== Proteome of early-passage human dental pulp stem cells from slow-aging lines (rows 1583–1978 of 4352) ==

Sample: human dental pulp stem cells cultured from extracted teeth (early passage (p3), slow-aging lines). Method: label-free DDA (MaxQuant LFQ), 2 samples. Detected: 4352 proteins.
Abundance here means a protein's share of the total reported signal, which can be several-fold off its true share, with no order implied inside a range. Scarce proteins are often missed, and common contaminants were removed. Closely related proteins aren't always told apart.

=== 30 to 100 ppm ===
Symbol,Name
AAAS,Aladin
ABCF2,ATP-binding cassette sub-family F member 2
ABCF3,ATP-binding cassette sub-family F member 3
ABHD10,"Palmitoyl-protein thioesterase ABHD10, mitochondrial"
ABHD14B,Putative protein-lysine deacylase ABHD14B
ABRACL,Costars family protein ABRACL
ACAD9,"Complex I assembly factor ACAD9, mitochondrial"
ACSL3,Fatty acid CoA ligase Acsl3
ACTR10,Actin-related protein 10
ADPRS,ADP-ribosylhydrolase ARH3
AHCTF1,Protein ELYS
AIDA,"Axin interactor, dorsalization-associated protein"
AK4,"Adenylate kinase 4, mitochondrial"
AK5,Adenylate kinase isoenzyme 5
ALDH16A1,Aldehyde dehydrogenase family 16 member A1
ALDH6A1,"Methylmalonate-semialdehyde/malonate-semialdehyde dehydrogenase [acylating], mitochondrial"
ALYREF,THO complex subunit 4
AMPD2,AMP deaminase 2
ANXA3,Annexin A3
AP3S1,AP-3 complex subunit sigma-1
APOL2,Apolipoprotein L2
APPL1,DCC-interacting protein 13-alpha
ARHGEF1,Rho guanine nucleotide exchange factor 1
ARHGEF2,Rho guanine nucleotide exchange factor 2
ARHGEF7,Rho guanine nucleotide exchange factor 7
ARMT1,Damage-control phosphatase ARMT1
ARPC5L,Actin-related protein 2/3 complex subunit 5-like protein
ARSA,Arylsulfatase A
ARSB,Arylsulfatase B
ASAP1,"Arf-GAP with SH3 domain, ANK repeat and PH domain-containing protein 1"
ASL,Argininosuccinate lyase
ATE1,Arginyl-tRNA--protein transferase 1
ATP5PF,"ATP synthase peripheral stalk subunit F6, mitochondrial"
ATP6V1D,V-type proton ATPase subunit D
ATP6V1G1,V-type proton ATPase subunit G 1
ATP6V1H,V-type proton ATPase subunit H
BAG6,Large proline-rich protein BAG6
BCCIP,BRCA2 and CDKN1A-interacting protein
BID,BH3-interacting domain death agonist
BRIX1,Ribosome biogenesis protein BRX1 homolog
C12orf57,Protein C10
CAB39,Calcium-binding protein 39
CASK,Peripheral plasma membrane protein CASK
CAVIN3,Caveolae-associated protein 3
CBX1,Chromobox protein homolog 1
CBX5,Chromobox protein homolog 5
CCDC50,Coiled-coil domain-containing protein 50
CD276,CD276 antigen
CD2AP,CD2-associated protein
CD9,CD9 antigen
CHD4,Chromodomain-helicase-DNA-binding protein 4
CHMP5,Charged multivesicular body protein 5
CIAO1,Probable cytosolic iron-sulfur protein assembly protein CIAO1
CNPY3,Protein canopy homolog 3
COASY,Bifunctional coenzyme A synthase
COL18A1,Collagen alpha-1(XVIII) chain
COL5A2,Collagen alpha-2(V) chain
COMMD8,COMM domain-containing protein 8
COX7A2,"Cytochrome c oxidase subunit 7A2, mitochondrial"
CROCC,Rootletin
CRYAB,Alpha-crystallin B chain
CSK,Tyrosine-protein kinase CSK
CSNK2B,Casein kinase II subunit beta
CTNNA2,Catenin alpha-2
CTSL,Procathepsin L
CUL4A,Cullin-4A
CYC1,"Cytochrome c1, heme protein, mitochondrial"
CYRIB,CYFIP-related Rac1 interactor B
DAP3,Small ribosomal subunit protein mS29
DCN,Decorin
DCTD,Deoxycytidylate deaminase
DDX46,Probable ATP-dependent RNA helicase DDX46
DDX50,ATP-dependent RNA helicase DDX50
DENR,Density-regulated protein
DGKA,Diacylglycerol kinase alpha
DHRS7,Dehydrogenase/reductase SDR family member 7
DIABLO,Diablo IAP-binding mitochondrial protein
DIS3,Exosome complex exonuclease RRP44
DNMBP,Dynamin-binding protein
DOCK10,Dedicator of cytokinesis protein 10
DPP7,Dipeptidyl peptidase 2
DR1,Protein Dr1
DTD1,D-aminoacyl-tRNA deacylase 1
EEF1E1,Eukaryotic translation elongation factor 1 epsilon-1
EFL1,Elongation factor-like GTPase 1
EHBP1,EH domain-binding protein 1
EIF2B3,Translation initiation factor eIF2B subunit gamma
EIF2B4,
ELMO2,Engulfment and cell motility protein 2
EMC1,ER membrane protein complex subunit 1
ENG,Endoglin
EPB41,Protein 4.1
EPB41L3,Erythrocyte membrane protein band 4.1 like 3
EPS8,Epidermal growth factor receptor kinase substrate 8
ERC1,ELKS/Rab6-interacting/CAST family member 1
EXOC4,Exocyst complex component 4
FAHD1,"Oxaloacetate tautomerase FAHD1, mitochondrial"
FAM50A,Protein FAM50A
FBLN1,Fibulin-1
FDPS,Farnesyl pyrophosphate synthase
FHOD1,FH1/FH2 domain-containing protein 1
FKBP15,FK506-binding protein 15
FLOT2,Flotillin-2
FNDC3A,Fibronectin type-III domain-containing protein 3A
FXR2,RNA-binding protein FXR2
GAPVD1,GTPase-activating protein and VPS9 domain-containing protein 1
GFUS,GDP-L-fucose synthase
GIGYF2,GRB10-interacting GYF protein 2
GIPC1,PDZ domain-containing protein GIPC1
GMDS,"GDP-mannose 4,6 dehydratase"
GNL1,Guanine nucleotide-binding protein-like 1
GNPDA1,Glucosamine-6-phosphate deaminase 1
GOLGA2,Golgin subfamily A member 2
GOPC,Golgi-associated PDZ and coiled-coil motif-containing protein
GPSM1,G-protein-signaling modulator 1
GRN,Progranulin
GSPT2,Eukaryotic peptide chain release factor GTP-binding subunit ERF3B
GTF2F1,General transcription factor IIF subunit 1
GTPBP1,GTP-binding protein 1
H6PD,GDH/6PGL endoplasmic bifunctional protein
HAT1,Histone acetyltransferase type B catalytic subunit
HDAC2,Histone deacetylase 2
HECTD1,E3 ubiquitin-protein ligase HECTD1
HMGB3,High mobility group protein B3
HNRNPH2,Heterogeneous nuclear ribonucleoprotein H2
HSD17B12,Very-long-chain 3-oxoacyl-CoA reductase
HSDL2,Hydroxysteroid dehydrogenase-like protein 2
IDI1,Isopentenyl-diphosphate Delta-isomerase 1
IFIT5,Interferon-induced protein with tetratricopeptide repeats 5
IGF2BP3,Insulin-like growth factor 2 mRNA-binding protein 3
IGFBP7,Insulin-like growth factor-binding protein 7
IKBKG,NF-kappa-B essential modulator
INPPL1,"Phosphatidylinositol 3,4,5-trisphosphate 5-phosphatase 2"
IPO4,Importin-4
IQGAP3,Ras GTPase-activating-like protein IQGAP3
IRGQ,Immunity-related GTPase family Q protein
ITGA3,Integrin alpha-3
KDSR,3-ketodihydrosphingosine reductase
KIAA1217,Sickle tail protein homolog
KYAT3,Kynurenine--oxoglutarate transaminase 3
KYNU,Kynureninase
LACTB2,Endoribonuclease LACTB2
LGMN,Legumain
LMAN2,Vesicular integral-membrane protein VIP36
LRRC40,Leucine-rich repeat-containing protein 40
LSM1,U6 snRNA-associated Sm-like protein LSm1
LSM12,Protein LSM12
LUZP1,Leucine zipper protein 1
LYPLA1,Acyl-protein thioesterase 1
MACROH2A2,Core histone macro-H2A.2
MAP1S,Microtubule-associated protein 1S
MAP3K20,Mitogen-activated protein kinase kinase kinase 20
MAP7D1,MAP7 domain-containing protein 1
MASP1,Mannan-binding lectin serine protease 1
MAVS,Mitochondrial antiviral-signaling protein
MBNL1,Muscleblind-like protein 1
MCAM,Cell surface glycoprotein MUC18
MCRIP1,Mapk-regulated corepressor-interacting protein 1
MCTS1,Malignant T-cell-amplified sequence 1
MDK,Midkine
MGST1,Microsomal glutathione S-transferase 1
MICAL1,[F-actin]-monooxygenase MICAL1
MINPP1,Multiple inositol polyphosphate phosphatase 1
MMP14,Matrix metalloproteinase-14
MMUT,"Methylmalonyl-CoA mutase, mitochondrial"
MOGS,Mannosyl-oligosaccharide glucosidase
MOV10,Helicase MOV-10
MRPL12,Large ribosomal subunit protein bL12m
MTHFD1L,"Monofunctional C1-tetrahydrofolate synthase, mitochondrial"
MYBBP1A,Myb-binding protein 1A
MYCBP,c-Myc-binding protein
MYO9B,Unconventional myosin-IXb
NAA50,N-alpha-acetyltransferase 50
NDUFS2,"NADH dehydrogenase [ubiquinone] iron-sulfur protein 2, mitochondrial"
NEDD4,E3 ubiquitin-protein ligase NEDD4
NENF,Neudesin
NHLRC2,NHL repeat-containing protein 2
NOSIP,Nitric oxide synthase-interacting protein
NT5C,"5'(3')-deoxyribonucleotidase, cytosolic type"
NT5DC1,5'-nucleotidase domain-containing protein 1
NTMT1,N-terminal Xaa-Pro-Lys N-methyltransferase 1
NUDCD1,NudC domain-containing protein 1
NUDCD2,NudC domain-containing protein 2
NUP133,Nuclear pore complex protein Nup133
NUP153,Nuclear pore complex protein Nup153
NUP54,Nucleoporin p54
OXCT1,"Succinyl-CoA:3-ketoacid coenzyme A transferase 1, mitochondrial"
P3H4,Endoplasmic reticulum protein SC65
PAIP1,Polyadenylate-binding protein-interacting protein 1
PBDC1,Protein PBDC1
PDGFRA,Platelet-derived growth factor receptor alpha
PDGFRB,Platelet-derived growth factor receptor beta
PDXDC1,Pyridoxal-dependent decarboxylase domain-containing protein 1
PFDN1,Prefoldin subunit 1
PKN2,Serine/threonine-protein kinase N2
PLBD2,Putative phospholipase B-like 2
PLEKHO2,Pleckstrin homology domain-containing family O member 2
PLRG1,Pleiotropic regulator 1
PNPO,Pyridoxine-5'-phosphate oxidase
PON2,Serum paraoxonase/arylesterase 2
PPA2,"Inorganic pyrophosphatase 2, mitochondrial"
PPP1R12C,Protein phosphatase 1 regulatory subunit 12C
PPP1R8,Nuclear inhibitor of protein phosphatase 1
PPP2R5D,Serine/threonine-protein phosphatase 2A 56 kDa regulatory subunit delta isoform
PPP3R1,Calcineurin subunit B type 1
PPP4C,Serine/threonine-protein phosphatase 4 catalytic subunit
PRCP,Lysosomal Pro-X carboxypeptidase
PRPS2,Ribose-phosphate pyrophosphokinase 2
PRR14L,Protein PRR14L
PRRC2A,Protein PRRC2A
PSD3,PH and SEC7 domain-containing protein 3
PSIP1,PC4 and SFRS1-interacting protein
PSMB4,Proteasome subunit beta type-4
PSMF1,Proteasome inhibitor PI31 subunit
PSPC1,Paraspeckle component 1
PSPH,Phosphoserine phosphatase
PTK2,Focal adhesion kinase 1
PTX3,Pentraxin-related protein PTX3
PWP1,Periodic tryptophan protein 1 homolog
RAB10,Ras-related protein Rab-10
RAB3GAP2,Rab3 GTPase-activating protein non-catalytic subunit
RABGAP1,Rab GTPase-activating protein 1
RAD50,DNA repair protein RAD50
RANBP2,E3 SUMO-protein ligase RanBP2
RANBP3,Ran-binding protein 3
RBM25,RNA-binding protein 25
RBM3,RNA-binding protein 3
RBM8A,RNA-binding protein 8A
RECK,Reversion-inducing cysteine-rich protein with Kazal motifs
RILPL1,RILP-like protein 1
RNF214,RING finger protein 214
RPRD1B,Regulation of nuclear pre-mRNA domain-containing protein 1B
RPS15,Small ribosomal subunit protein uS19
RPS24,Small ribosomal subunit protein eS24
RTN3,Reticulon
SAE1,SUMO-activating enzyme subunit 1
SCYL1,N-terminal kinase-like protein
SDCBP,Syntenin-1
SDF2L1,Stromal cell-derived factor 2-like protein 1
SELENOF,Selenoprotein F
SFRP1,Secreted frizzled-related protein 1
SH3GLB2,Endophilin-B2
SH3PXD2B,SH3 and PX domain-containing protein 2B
SHC1,SHC-transforming protein 1
SIL1,Nucleotide exchange factor SIL1
SKIC3,Superkiller complex protein 3
SLC25A5,ADP/ATP translocase 2
SLIRP,"SRA stem-loop-interacting RNA-binding protein, mitochondrial"
SNTB1,Beta-1-syntrophin
SNX2,Sorting nexin-2
SPECC1L,Cytospin-A
SRP54,Signal recognition particle subunit SRP54
SRSF11,Serine/arginine-rich splicing factor 11
SSR4,Translocon-associated protein subunit delta
STAT6,Signal transducer and activator of transcription 6
STK39,STE20/SPS1-related proline-alanine-rich protein kinase
STOM,Stomatin
STT3A,Dolichyl-diphosphooligosaccharide--protein glycosyltransferase subunit STT3A
STUB1,E3 ubiquitin-protein ligase CHIP
STXBP1,Syntaxin-binding protein 1
SUMO1,Small ubiquitin-related modifier 1
SYNE1,Nesprin-1
SZRD1,SUZ RNA-binding domain-containing
TBC1D13,TBC1 domain family member 13
TBC1D15,TBC1 domain family member 15
TBL1XR1,F-box-like/WD repeat-containing protein TBL1XR1
TCEA1,Transcription elongation factor A protein 1
TCERG1,Transcription elongation regulator 1
THUMPD1,THUMP domain-containing protein 1
TIAL1,Nucleolysin TIAR
TIGAR,"Fructose-2,6-bisphosphatase TIGAR"
TKFC,Triokinase/FMN cyclase
TMED7,Transmembrane emp24 domain-containing protein 7
TNPO2,Transportin-2
TOLLIP,Toll-interacting protein
TOMM70,Mitochondrial import receptor subunit TOM70
TOP2B,DNA topoisomerase 2-beta
TOR1AIP1,Torsin-1A-interacting protein 1
TPBG,Trophoblast glycoprotein
TRIP13,Pachytene checkpoint protein 2 homolog
TRMT112,Multifunctional methyltransferase subunit TRM112-like protein
TUBG1/TUBG2,Tubulin gamma-1 chain
TXN2,"Thioredoxin, mitochondrial"
TYMS,Thymidylate synthase
UBA5,Ubiquitin-like modifier-activating enzyme 5
UBE2G1,Ubiquitin-conjugating enzyme E2 G1
UBQLN2,Ubiquilin-2
UMPS,Uridine 5'-monophosphate synthase
USP10,Ubiquitin carboxyl-terminal hydrolase 10
VAMP3,Vesicle-associated membrane protein 3
VBP1,Prefoldin subunit 3
VPS16,Vacuolar protein sorting-associated protein 16 homolog
WASF2,Actin-binding protein WASF2
WASHC5,WASH complex subunit 5
WDR77,Methylosome protein WDR77
WNT5A,Protein Wnt-5a
XPO7,Exportin-7
XRN2,5'-3' exoribonuclease 2
YLPM1,YLP motif-containing protein 1
ZC3H15,Zinc finger CCCH domain-containing protein 15
ZC3H7A,Zinc finger CCCH domain-containing protein 7A
ZNF207,BUB3-interacting and GLEBS motif-containing protein ZNF207
ZNF407,Zinc finger protein 407
ZPR1,Zinc finger protein ZPR1

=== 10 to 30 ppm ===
Symbol,Description
AAMDC,Mth938 domain-containing protein
ACOT1/ACOT2,Acyl-coenzyme A thioesterase 1
ACOX1,Peroxisomal acyl-coenzyme A oxidase 1
ACP1,Low molecular weight phosphotyrosine protein phosphatase
AIFM1,"Apoptosis-inducing factor 1, mitochondrial"
APOBEC3C,DNA dC->dU-editing enzyme APOBEC-3C
ASPM,Abnormal spindle-like microcephaly-associated protein
BIN1,Myc box-dependent-interacting protein 1
BLM,RecQ-like DNA helicase BLM
CDC42BPB,Serine/threonine-protein kinase MRCK beta
CENPE,Centromere-associated protein E
CEP170,Centrosomal protein of 170 kDa
CEP250,Centrosome-associated protein CEP250
CNPY4,Protein canopy homolog 4
CPQ,Carboxypeptidase Q
DNAJC8,DnaJ homolog subfamily C member 8
DRG2,Developmentally-regulated GTP-binding protein 2
ECM1,Extracellular matrix protein 1
ESYT2,Extended synaptotagmin-2
EXOC3,Exocyst complex component 3
GAS6,Growth arrest-specific protein 6
GBP2,Guanylate-binding protein 2
GLRX5,"Glutaredoxin-related protein 5, mitochondrial"
GPX8,Probable glutathione peroxidase 8
GSK3A,Glycogen synthase kinase-3 alpha
GUK1,Guanylate kinase
H1-0,Histone H1.0
HADH,"Hydroxyacyl-coenzyme A dehydrogenase, mitochondrial"
HMGCL,"Hydroxymethylglutaryl-CoA lyase, mitochondrial"
IRF2BPL,Probable E3 ubiquitin-protein ligase IRF2BPL
L3HYPDH,Trans-3-hydroxy-L-proline dehydratase
LAMTOR1,Ragulator complex protein LAMTOR1
LAMTOR3,Ragulator complex protein LAMTOR3
LSS,Lanosterol synthase
MCFD2,Multiple coagulation factor deficiency protein 2
MEAK7,MTOR-associated protein MEAK7
MFF,Mitochondrial fission factor
MGST3,"Glutathione S-transferase 3, mitochondrial"
MYADM,Myeloid-associated differentiation marker
MYL1/MYL3,"Myosin light chain 1/3, skeletal muscle isoform"
NAA10,N-alpha-acetyltransferase 10
NAGA,Alpha-N-acetylgalactosaminidase
NCDN,Neurochondrin
NCK1,SH2/SH3 adapter protein NCK1
NDUFA4,Cytochrome c oxidase subunit NDUFA4
NFU1,"NFU1 iron-sulfur cluster scaffold homolog, mitochondrial"
NIT1,Deaminated glutathione amidase
NUFIP2,FMR1-interacting protein NUFIP2
OGFR,Opioid growth factor receptor
OPA1,"Dynamin-like GTPase OPA1, mitochondrial"
PEX19,Peroxisomal biogenesis factor 19
PGP,Glycerol-3-phosphate phosphatase
PLCB4,"1-phosphatidylinositol 4,5-bisphosphate phosphodiesterase beta-4"
PLPBP,Pyridoxal phosphate homeostasis protein
PMPCA,Mitochondrial-processing peptidase subunit alpha
PREPL,Prolyl endopeptidase-like
PRPF6,Pre-mRNA-processing factor 6
PYM1,Partner of Y14 and mago
QNG1,Queuosine 5'-phosphate N-glycosylase/hydrolase
RBPMS,RNA-binding protein with multiple splicing
RFTN1,Raftlin
RHEB,GTP-binding protein Rheb
RPA3,Replication protein A 14 kDa subunit
RPS6KA3,Ribosomal protein S6 kinase alpha-3
RUFY1,RUN and FYVE domain-containing protein 1
SCRIB,Protein scribble homolog
SDC1,Syndecan-1
SDF2,Stromal cell-derived factor 2
SDHB,"Succinate dehydrogenase [ubiquinone] iron-sulfur subunit, mitochondrial"
SEPHS1,"Selenide, water dikinase 1"
SEPTIN8,Septin-8
SERPINB8,Serpin B8
SF1,Splicing factor 1
SF3B4,Splicing factor 3B subunit 4
SF3B5,Splicing factor 3B subunit 5
SKIC2,Superkiller complex protein 2
SLC16A3,Monocarboxylate transporter 4
SMAD2,Mothers against decapentaplegic homolog 2
SMC2,Structural maintenance of chromosomes protein 2
SMURF2,E3 ubiquitin-protein ligase SMURF2
SPR,Sepiapterin reductase
SRPRB,Signal recognition particle receptor subunit beta
SSR1,Translocon-associated protein subunit alpha
STK4,Serine/threonine-protein kinase 4
STXBP3,Syntaxin-binding protein 3
TIMM44,Mitochondrial import inner membrane translocase subunit TIM44
TSG101,Tumor susceptibility gene 101 protein
TST,Thiosulfate sulfurtransferase
TUBGCP2,Gamma-tubulin complex component 2
UBLCP1,Ubiquitin-like domain-containing CTD phosphatase 1
VPS4A,Vacuolar protein sorting-associated protein 4A
ZNF185,Zinc finger protein 185